# MMP0716 – Acetohydroxyacid synthase small subunit Related in Methanococcus maripaludis

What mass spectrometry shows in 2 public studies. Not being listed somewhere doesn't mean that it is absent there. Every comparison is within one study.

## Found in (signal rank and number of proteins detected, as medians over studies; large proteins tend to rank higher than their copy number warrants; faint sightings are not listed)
cultured cells | no. 280 of 1200 (2 studies, 140 to 420)
cultured cells (Methanococcus maripaludis with Desulfovibrio vulgaris) | no. 1500 of 3000 (1 study)

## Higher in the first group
HR2 coculture sample 300 vs ancestral coculture, in syntrophic coculture of Methanococcus maripaludis and Desulfovibrio vulgaris: 2.3× (n=5)
HR2 coculture sample 1000 vs ancestral coculture, in syntrophic coculture of Methanococcus maripaludis and Desulfovibrio vulgaris: 2.5× (n=5)